**retrotransposon hot spot protein 1 (RHS1), putative (Tb927.2.100) in Trypanosoma brucei**

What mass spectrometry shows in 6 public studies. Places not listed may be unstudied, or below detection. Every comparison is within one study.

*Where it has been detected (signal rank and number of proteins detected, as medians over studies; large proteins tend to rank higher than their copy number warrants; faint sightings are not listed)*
* cultured cells	no. 190 of 3700 (4 studies, 130 to 280)
* bloodstream form	no. 300 of 3900 (1 study)

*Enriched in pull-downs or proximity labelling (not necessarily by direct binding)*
* anti-GFP pull-downs from cryomilled Trypanosoma brucei cells | TbVPS23 pull-down vs untagged control pull-down | 2.3x (n=2)